PRA1 family protein (LOC100282099), Zea mays

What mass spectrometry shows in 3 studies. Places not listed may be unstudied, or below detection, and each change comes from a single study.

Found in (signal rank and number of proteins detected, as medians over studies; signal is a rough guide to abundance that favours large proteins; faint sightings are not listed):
root; #1100 of 3100 (2 studies, 280 to 2000)

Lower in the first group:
leaves of popcorn maize seedlings of the osmotic-tolerant inbred line 1824-2 | PEG osmotic stress vs control in tolerant line | 2.2-fold (n=3)
leaves of popcorn maize seedlings of the osmotic-sensitive inbred line 1877-3 | PEG osmotic stress vs control in sensitive line | 2.3-fold (n=3)